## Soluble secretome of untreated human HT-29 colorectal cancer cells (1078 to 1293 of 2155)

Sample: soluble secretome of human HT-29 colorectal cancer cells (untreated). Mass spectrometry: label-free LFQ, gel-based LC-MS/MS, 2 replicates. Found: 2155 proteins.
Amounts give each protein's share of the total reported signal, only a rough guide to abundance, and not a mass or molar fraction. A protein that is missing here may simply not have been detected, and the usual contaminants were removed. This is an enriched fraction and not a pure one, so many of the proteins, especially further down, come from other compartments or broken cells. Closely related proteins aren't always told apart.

1078. ECHS1 Enoyl-CoA hydratase, mitochondrial; 57 ppm, known location: mitochondrion
1079. NAP1L1 Nucleosome assembly protein 1-like 1; 57 ppm, seen in 1 of 2, known location: nucleus and melanosome
1080. PABPC4/PABPC4L Polyadenylate-binding protein 4; 57 ppm, known location: cytoplasm
1081. LIPA Lysosomal acid lipase/cholesteryl ester hydrolase; 57 ppm, known location: lysosome
1082. MAN1A1 Mannosyl-oligosaccharide 1,2-alpha-mannosidase IA; 57 ppm, known location: Golgi
1083. ADAM9 Disintegrin and metalloproteinase domain-containing protein 9; 57 ppm, known location: cell membrane and secreted
1084. THYN1 Thymocyte nuclear protein 1; 57 ppm, known location: nucleus
1085. ITPA Inosine triphosphate pyrophosphatase; 56 ppm, known location: cytoplasm
1086. AGO2 Protein argonaute-2; 56 ppm, known location: cytoplasm and p-body
1087. MIX23 Protein MIX23; 56 ppm, seen in 1 of 2
1088. VGF Neurosecretory protein VGF; 56 ppm, seen in 1 of 2, known location: secreted and cytoplasmic vesicle
1089. CPVL Probable serine carboxypeptidase CPVL; 56 ppm
1090. EHD4 EH domain-containing protein 4; 56 ppm, known location: early endosome membrane and recycling endosome membrane
1091. EEF1E1 Eukaryotic translation elongation factor 1 epsilon-1; 55 ppm, known location: cytoplasm and cytosol
1092. HADH Hydroxyacyl-coenzyme A dehydrogenase, mitochondrial; 55 ppm, known location: mitochondrion
1093. NAA10/NAA11 N-alpha-acetyltransferase 10; 55 ppm, known location: cytoplasm and nucleus
1094. CLTB Clathrin light chain B; 55 ppm, known location: cytoplasmic vesicle membrane and membrane
1095. COPS6 COP9 signalosome complex subunit 6; 55 ppm, seen in 1 of 2, known location: nucleus and cytoplasm
1096. NUDCD1 NudC domain-containing protein 1; 55 ppm, known location: cytoplasm and nucleus
1097. ARHGAP18 Rho GTPase-activating protein 18; 55 ppm, known location: cytoplasm
1098. DNM2 Dynamin-2; 55 ppm, known location: cytoplasm and cytoskeleton
1099. FLRT3/FLRT1 Leucine-rich repeat transmembrane protein FLRT3; 54 ppm, known location: cell membrane and presynaptic cell membrane
1100. DTD1 D-aminoacyl-tRNA deacylase 1; 54 ppm, known location: nucleus and cytoplasm
1101. LRP8 Low-density lipoprotein receptor-related protein 8; 54 ppm, known location: cell membrane and secreted
1102. RO60 RNA-binding protein RO60; 54 ppm, known location: cytoplasm
1103. RPL23 Large ribosomal subunit protein uL14; 54 ppm, known location: cytoplasm
1104. SOD2 Superoxide dismutase [Mn], mitochondrial; 54 ppm, known location: mitochondrion
1105. PLCB3 1-phosphatidylinositol 4,5-bisphosphate phosphodiesterase beta-3; 54 ppm, known location: cytoplasm and membrane
1106. MAD2L1 Mitotic spindle assembly checkpoint protein MAD2A; 54 ppm, seen in 1 of 2, known location: nucleus and chromosome
1107. GSTT1 Glutathione S-transferase theta-1; 54 ppm, known location: cytoplasm
1108. SNU13 NHP2-like protein 1; 54 ppm, known location: nucleus and nucleolus
1109. SNRNP70 U1 small nuclear ribonucleoprotein 70 kDa; 54 ppm, seen in 1 of 2, known location: nucleus and nucleoplasm
1110. TNFRSF11B Tumor necrosis factor receptor superfamily member 11B; 54 ppm, known location: secreted
1111. RPL22 Large ribosomal subunit protein eL22; 53 ppm, seen in 1 of 2, known location: cytoplasm
1112. CD82 CD82 antigen; 53 ppm, known location: cell membrane and cytoplasmic vesicle
1113. STAG2 Cohesin subunit SA-2; 53 ppm, seen in 1 of 2, known location: nucleus and chromosome
1114. MUC5AC Mucin-5AC; 53 ppm, seen in 1 of 2
1115. YTHDF2 YTH domain-containing family protein 2; 53 ppm, known location: cytoplasm and cytosol
1116. CNPY2 Protein canopy homolog 2; 53 ppm, known location: endoplasmic reticulum
1117. SRSF7 Serine/arginine-rich splicing factor 7; 53 ppm, known location: nucleus and cytoplasm
1118. XPOT Exportin-T; 52 ppm, known location: nucleus and cytoplasm
1119. MRTO4 mRNA turnover protein 4 homolog; 52 ppm, seen in 1 of 2, known location: nucleus and nucleolus
1120. RPL35A Large ribosomal subunit protein eL33; 52 ppm, known location: cytoplasm
1121. AP1G1 AP-1 complex subunit gamma-1; 52 ppm, known location: Golgi and cytoplasmic vesicle
1122. QDPR Dihydropteridine reductase; 52 ppm
1123. CHI3L1 Chitinase-3-like protein 1; 52 ppm, seen in 1 of 2, known location: secreted and extracellular space
1124. GNAI3 Guanine nucleotide-binding protein G(i) subunit alpha-3; 52 ppm, known location: cytoplasm and cell membrane
1125. DUSP3 Dual specificity protein phosphatase 3; 52 ppm, known location: nucleus and cytoplasm
1126. TJP1 Tight junction protein 1; 51 ppm, seen in 1 of 2, known location: cell membrane and cell junction
1127. AP3B1 AP-3 complex subunit beta-1; 51 ppm, known location: cytoplasmic vesicle and clathrin-coated vesicle membrane
1128. SSRP1 FACT complex subunit SSRP1; 51 ppm, seen in 1 of 2, known location: nucleus and nucleolus
1129. TPD52 Tumor protein D52; 51 ppm
1130. LIMA1 LIM domain and actin-binding protein 1; 51 ppm, known location: cytoplasm and cell junction
1131. MGAT1 Alpha-1,3-mannosyl-glycoprotein 2-beta-N-acetylglucosaminyltransferase; 51 ppm, known location: Golgi and cytoplasm
1132. COL16A1 Collagen alpha-1(XVI) chain; 51 ppm, known location: secreted and extracellular space
1133. RPS19 Small ribosomal subunit protein eS19; 51 ppm, known location: cytoplasm and nucleus
1134. TOP1/TOP1MT DNA topoisomerase 1; 51 ppm, seen in 1 of 2, known location: nucleus and nucleolus
1135. VTA1 Vacuolar protein sorting-associated protein VTA1 homolog; 51 ppm, known location: cytoplasm and endosome membrane
1136. PPAT Amidophosphoribosyltransferase; 51 ppm
1137. PRSS8 Prostasin; 51 ppm, known location: cell membrane and secreted
1138. RBM12 RNA-binding protein 12; 51 ppm, known location: nucleus
1139. TSG101 Tumor susceptibility gene 101 protein; 50 ppm, known location: cytoplasm and early endosome membrane
1140. SMU1 WD40 repeat-containing protein SMU1; 50 ppm, known location: cytoplasm and nucleus
1141. PSMC5 26S proteasome regulatory subunit 8; 50 ppm, known location: cytoplasm and nucleus
1142. ERVMER34-1 Endogenous retroviral envelope protein HEMO; 50 ppm, known location: cell membrane and secreted
1143. EIF1 Eukaryotic translation initiation factor 1; 50 ppm, known location: cytoplasm
1144. G3BP2 Ras GTPase-activating protein-binding protein 2; 50 ppm, known location: cytoplasm and stress granule
1145. RALA Ras-related protein Ral-A; 50 ppm, known location: cell membrane and cleavage furrow
1146. RPL13 Large ribosomal subunit protein eL13; 50 ppm, seen in 1 of 2, known location: cytoplasm
1147. PRNP Major prion protein; 50 ppm, known location: cell membrane and Golgi
1148. ADGRG6 Adhesion G-protein coupled receptor G6; 50 ppm, known location: cell membrane
1149. GPS1 COP9 signalosome complex subunit 1; 49 ppm, known location: cytoplasm and nucleus
1150. B4GAT1 Beta-1,4-glucuronyltransferase 1; 49 ppm, known location: Golgi
1151. SRM Spermidine synthase; 49 ppm
1152. ADISSP Adipose-secreted signaling protein; 49 ppm, known location: secreted
1153. ARHGAP1 Rho GTPase-activating protein 1; 49 ppm, known location: cytoplasm
1154. MBTPS1 Membrane-bound transcription factor site-1 protease; 49 ppm, known location: endoplasmic reticulum and Golgi
1155. LAMTOR3 Ragulator complex protein LAMTOR3; 49 ppm, known location: late endosome membrane
1156. SCRN1 Secernin-1; 49 ppm, known location: cytoplasm
1157. PPME1 Protein phosphatase methylesterase 1; 49 ppm
1158. RPLP1 Large ribosomal subunit protein P1; 49 ppm, seen in 1 of 2
1159. HDAC2 Histone deacetylase 2; 49 ppm, known location: nucleus and cytoplasm
1160. TGFB1 Transforming growth factor beta-1 proprotein; 49 ppm, known location: secreted and extracellular space
1161. CLN5 Bis(monoacylglycero)phosphate synthase CLN5; 49 ppm, known location: lysosome and membrane
1162. NCBP1 Nuclear cap-binding protein subunit 1; 48 ppm, known location: nucleus and cytoplasm
1163. RTN3 Reticulon-3; 48 ppm, seen in 1 of 2, known location: endoplasmic reticulum and Golgi
1164. COPS7B COP9 signalosome complex subunit 7b; 48 ppm, known location: cytoplasm and nucleus
1165. UGGT1 UDP-glucose:glycoprotein glucosyltransferase 1; 48 ppm, known location: endoplasmic reticulum
1166. ADD1/ADD2 Alpha-adducin; 48 ppm, known location: cytoplasm and cytoskeleton
1167. LCP1 Plastin-2; 48 ppm, known location: cytoplasm and cytoskeleton
1168. WDR5 WD repeat-containing protein 5; 47 ppm, known location: nucleus
1169. GTF2I/GTF2IRD2/GTF2IRD2B General transcription factor II-I; 47 ppm, known location: cytoplasm and nucleus
1170. RNF213 E3 ubiquitin-protein ligase RNF213; 47 ppm, known location: cytoplasm and cytosol
1171. DCTN2 Dynactin subunit 2; 47 ppm, known location: cytoplasm and cytoskeleton
1172. PPIF Peptidyl-prolyl cis-trans isomerase F, mitochondrial; 47 ppm, known location: mitochondrion
1173. CTBP1 C-terminal-binding protein 1; 47 ppm, known location: cytoplasm and nucleus
1174. SNX3 Sorting nexin-3; 47 ppm, known location: early endosome and cytoplasmic vesicle
1175. RPL10/RPL10L Large ribosomal subunit protein uL16; 47 ppm, seen in 1 of 2, known location: cytoplasm
1176. ADAM15 Disintegrin and metalloproteinase domain-containing protein 15; 47 ppm, known location: endomembrane system and cell junction
1177. LAMB3 Laminin subunit beta-3; 47 ppm, known location: secreted and extracellular space
1178. CPSF6 Cleavage and polyadenylation specificity factor subunit 6; 47 ppm, known location: nucleus and nucleoplasm
1179. COPS5 COP9 signalosome complex subunit 5; 47 ppm, known location: cytoplasm and cytosol
1180. PIN1/PIN1P1 Peptidyl-prolyl cis-trans isomerase NIMA-interacting 1; 47 ppm, known location: nucleus and cytoplasm
1181. CTNND1 Catenin delta-1; 47 ppm, known location: cell junction and adherens junction
1182. RRM1 Ribonucleoside-diphosphate reductase large subunit; 46 ppm, known location: cytoplasm
1183. PRDX4 Peroxiredoxin-4; 46 ppm, known location: cytoplasm and endoplasmic reticulum
1184. EPHB3/EPHA6 Ephrin type-B receptor 3; 46 ppm, known location: cell membrane and cell projection
1185. RPL7A Large ribosomal subunit protein eL8; 46 ppm, seen in 1 of 2, known location: cytoplasm
1186. SHMT1 Serine hydroxymethyltransferase, cytosolic; 46 ppm, known location: cytoplasm
1187. CBFB Core-binding factor subunit beta; 46 ppm, known location: nucleus
1188. GNB1 Guanine nucleotide-binding protein G(I)/G(S)/G(T) subunit beta-1; 46 ppm
1189. RSU1 Ras suppressor protein 1; 46 ppm
1190. GBA1 Lysosomal acid glucosylceramidase; 46 ppm, known location: lysosome
1191. COPZ1 Coatomer subunit zeta-1; 45 ppm, known location: cytoplasm and Golgi
1192. LYPLA2 Acyl-protein thioesterase 2; 45 ppm, seen in 1 of 2, known location: cytoplasm
1193. RPA1 Replication protein A 70 kDa DNA-binding subunit; 45 ppm, known location: nucleus and pml body
1194. PLRG1 Pleiotropic regulator 1; 45 ppm, known location: nucleus
1195. PSMD8 26S proteasome non-ATPase regulatory subunit 8; 45 ppm
1196. SF3A3 Splicing factor 3A subunit 3; 45 ppm, seen in 1 of 2, known location: nucleus
1197. SF1 Splicing factor 1; 45 ppm, known location: nucleus
1198. COL6A1 Collagen alpha-1(VI) chain; 45 ppm, seen in 1 of 2, known location: secreted and extracellular space
1199. PAIP1 Polyadenylate-binding protein-interacting protein 1; 45 ppm, known location: cytoplasm
1200. CDK1 Cyclin-dependent kinase 1; 45 ppm, known location: nucleus and cytoplasm
1201. SHMT2 Serine hydroxymethyltransferase, mitochondrial; 45 ppm, known location: mitochondrion and cytoplasm
1202. DYNLL1 Dynein light chain 1, cytoplasmic; 44 ppm, seen in 1 of 2, known location: cytoplasm and cytoskeleton
1203. COPS3 COP9 signalosome complex subunit 3; 44 ppm, seen in 1 of 2, known location: cytoplasm and nucleus
1204. DNAJC8 DnaJ homolog subfamily C member 8; 44 ppm, known location: nucleus
1205. CRIM1 Cysteine-rich motor neuron 1 protein; 44 ppm, known location: secreted and cell membrane
1206. NAGA Alpha-N-acetylgalactosaminidase; 44 ppm, known location: lysosome
1207. PSMD4 26S proteasome non-ATPase regulatory subunit 4; 44 ppm
1208. NAA15/NAA16 N-alpha-acetyltransferase 15, NatA auxiliary subunit; 43 ppm, known location: cytoplasm and nucleus
1209. PDGFA Platelet-derived growth factor subunit A; 43 ppm, known location: secreted
1210. CD2AP CD2-associated protein; 43 ppm, known location: cytoplasm and cytoskeleton
1211. ASNS Asparagine synthetase [glutamine-hydrolyzing]; 43 ppm
1212. AIFM1 Apoptosis-inducing factor 1, mitochondrial; 43 ppm, known location: mitochondrion and cytoplasm
1213. NCR3LG1 Natural cytotoxicity triggering receptor 3 ligand 1; 43 ppm, known location: cell membrane
1214. PRPF8 Pre-mRNA-processing-splicing factor 8; 43 ppm, known location: nucleus
1215. SUPT16H FACT complex subunit SPT16; 43 ppm, seen in 1 of 2, known location: nucleus and chromosome
1216. DBNL Drebrin-like protein; 43 ppm, known location: cytoplasm and cytoskeleton
1217. IPO9 Importin-9; 43 ppm, known location: cytoplasm and nucleus
1218. TBL1XR1/TBL1X/TBL1Y F-box-like/WD repeat-containing protein TBL1XR1; 43 ppm, known location: nucleus
1219. S100A16 Protein S100-A16; 42 ppm, known location: nucleus and nucleolus
1220. UCHL5 Ubiquitin carboxyl-terminal hydrolase isozyme L5; 42 ppm, known location: cytoplasm and nucleus
1221. PDAP1 28 kDa heat- and acid-stable phosphoprotein; 42 ppm
1222. RBX1 E3 ubiquitin-protein ligase RBX1; 42 ppm, known location: cytoplasm and nucleus
1223. HNRNPUL2 Heterogeneous nuclear ribonucleoprotein U-like protein 2; 42 ppm, known location: nucleus
1224. CIAPIN1 Anamorsin; 42 ppm, known location: cytoplasm and nucleus
1225. IQGAP2 Ras GTPase-activating-like protein IQGAP2; 42 ppm
1226. CYB5A Cytochrome b5; 42 ppm, known location: endoplasmic reticulum and microsome membrane
1227. NRDC Nardilysin; 42 ppm, seen in 1 of 2, known location: mitochondrion and cell projection
1228. TRAPPC3 Trafficking protein particle complex subunit 3; 42 ppm, known location: Golgi and endoplasmic reticulum
1229. HDDC3 Guanosine-3',5'-bis(diphosphate) 3'-pyrophosphohydrolase MESH1; 42 ppm
1230. NMT1/NMT2 Glycylpeptide N-tetradecanoyltransferase 1; 41 ppm, known location: cytoplasm and cytosol
1231. RPL21 Large ribosomal subunit protein eL21; 41 ppm, seen in 1 of 2, known location: cytoplasm and cytosol
1232. SGTA Small glutamine-rich tetratricopeptide repeat-containing protein alpha; 41 ppm, known location: cytoplasm and nucleus
1233. ESYT1 Extended synaptotagmin-1; 41 ppm, known location: endoplasmic reticulum and cell membrane
1234. CD14 Monocyte differentiation antigen CD14; 41 ppm, known location: cell membrane and secreted
1235. ELOC Elongin-C; 41 ppm, known location: nucleus
1236. RAE1 mRNA export factor RAE1; 41 ppm, known location: cytoplasm and nucleus
1237. GNAS Guanine nucleotide-binding protein G(s) subunit alpha isoforms short; 41 ppm, known location: cell membrane
1238. CAMK2D Calcium/calmodulin-dependent protein kinase type II subunit delta; 41 ppm, seen in 1 of 2, known location: cell membrane and sarcolemma
1239. SRSF2 Serine/arginine-rich splicing factor 2; 41 ppm, seen in 1 of 2, known location: nucleus and nucleoplasm
1240. ADD3 Gamma-adducin; 41 ppm, known location: cytoplasm and cytoskeleton
1241. SH3BGRL2 SH3 domain-binding glutamic acid-rich-like protein 2; 41 ppm, known location: nucleus
1242. ARRDC1 Arrestin domain-containing protein 1; 40 ppm, known location: cell membrane
1243. MGMT Methylated-DNA--protein-cysteine methyltransferase; 40 ppm, known location: nucleus
1244. DIS3 Exosome complex exonuclease RRP44; 40 ppm, known location: cytoplasm and nucleus
1245. XRN2 5'-3' exoribonuclease 2; 40 ppm, known location: nucleus and nucleolus
1246. CARM1 Histone-arginine methyltransferase CARM1; 40 ppm, known location: nucleus and cytoplasm
1247. STX7 Syntaxin-7; 40 ppm, known location: early endosome membrane
1248. CHMP1B Charged multivesicular body protein 1b; 40 ppm, seen in 1 of 2, known location: cytoplasm and cytosol
1249. LRBA Lipopolysaccharide-responsive and beige-like anchor protein; 40 ppm, known location: cell membrane and endoplasmic reticulum
1250. CD151 CD151 antigen; 40 ppm, seen in 1 of 2, known location: cell membrane
1251. CTPS1 CTP synthase 1; 40 ppm, known location: cytoplasm and cytosol
1252. NME3 Nucleoside diphosphate kinase 3; 40 ppm, known location: mitochondrion and cytoplasm
1253. PRMT5 Protein arginine N-methyltransferase 5; 40 ppm, known location: cytoplasm and nucleus
1254. PCDHGA10/PCDHGA11/PCDHGA5/… Protocadherin gamma-A10; 40 ppm, known location: cell membrane
1255. ACYP1 Acylphosphatase-1; 40 ppm
1256. RAB21 Ras-related protein Rab-21; 40 ppm, known location: endoplasmic reticulum and Golgi
1257. ATP5F1B ATP synthase F(1) complex subunit beta, mitochondrial; 40 ppm, known location: mitochondrion
1258. TNPO1 Transportin-1; 40 ppm, known location: cytoplasm and nucleus
1259. GCN1 Stalled ribosome sensor GCN1; 40 ppm, known location: cytoplasm
1260. GMPR2 GMP reductase 2; 40 ppm
1261. HSPA4L Heat shock 70 kDa protein 4L; 39 ppm, known location: cytoplasm and nucleus
1262. PSMD7 26S proteasome non-ATPase regulatory subunit 7; 39 ppm
1263. PSMC1 26S proteasome regulatory subunit 4; 39 ppm, seen in 1 of 2, known location: cytoplasm and nucleus
1264. HAT1 Histone acetyltransferase type B catalytic subunit; 39 ppm, known location: nucleus and mitochondrion
1265. NCKAP1/NCKAP1L Nck-associated protein 1; 39 ppm, seen in 1 of 2, known location: cell membrane and cell projection
1266. LAD1 Ladinin-1; 39 ppm, known location: secreted and extracellular space
1267. YES1/FGR Tyrosine-protein kinase Yes; 39 ppm, known location: cell membrane and cytoplasm
1268. METAP2 Methionine aminopeptidase 2; 39 ppm, known location: cytoplasm
1269. HLA-C HLA class I histocompatibility antigen, C alpha chain; 39 ppm, known location: cell membrane and endoplasmic reticulum
1270. COPS2 COP9 signalosome complex subunit 2; 39 ppm, known location: cytoplasm and nucleus
1271. RAB1A Ras-related protein Rab-1A; 39 ppm, known location: Golgi and endoplasmic reticulum
1272. HNRNPA0 Heterogeneous nuclear ribonucleoprotein A0; 39 ppm, seen in 1 of 2, known location: nucleus
1273. MICA MHC class I polypeptide-related sequence A; 39 ppm, known location: cell membrane and cytoplasm
1274. EEF1A2 Elongation factor 1-alpha 2; 39 ppm, known location: endoplasmic reticulum
1275. MAN2B2 Epididymis-specific alpha-mannosidase; 39 ppm, known location: secreted
1276. SLC12A2/SLC12A1 Solute carrier family 12 member 2; 38 ppm, known location: basolateral cell membrane
1277. STAM Signal transducing adapter molecule 1; 38 ppm, known location: cytoplasm and early endosome membrane
1278. DPP9 Dipeptidyl peptidase 9; 38 ppm, known location: cytoplasm and cytosol
1279. LRATD2 Protein LRATD2; 38 ppm, seen in 1 of 2
1280. H2AC6/H2AC25/H2AC4 Histone H2A type 1-C; 38 ppm, seen in 1 of 2, known location: nucleus and chromosome
1281. RPL9 Large ribosomal subunit protein uL6; 38 ppm, known location: cytoplasm
1282. LXN Latexin; 38 ppm, seen in 1 of 2, known location: cytoplasm
1283. LUC7L2 Putative RNA-binding protein Luc7-like 2; 38 ppm, seen in 1 of 2, known location: nucleus and nucleoplasm
1284. ADI1 Acireductone dioxygenase; 38 ppm, known location: cytoplasm and nucleus
1285. SLPI Antileukoproteinase; 38 ppm, known location: secreted
1286. LYAR Cell growth-regulating nucleolar protein; 38 ppm, known location: nucleus and nucleolus
1287. KPNA4 Importin subunit alpha-3; 38 ppm, known location: cytoplasm and nucleus
1288. VSIG10L V-set and immunoglobulin domain-containing protein 10-like; 38 ppm, known location: membrane
1289. MORF4L1 Mortality factor 4-like protein 1; 37 ppm, known location: nucleus
1290. DIABLO Diablo IAP-binding mitochondrial protein; 37 ppm, known location: mitochondrion and cytoplasm
1291. NUP37 Nucleoporin Nup37; 37 ppm, known location: chromosome and centromere
1292. SEMA3E Semaphorin-3E; 37 ppm, known location: secreted
1293. AASDHPPT L-aminoadipate-semialdehyde dehydrogenase-phosphopantetheinyl transferase; 37 ppm, known location: cytoplasm and cytosol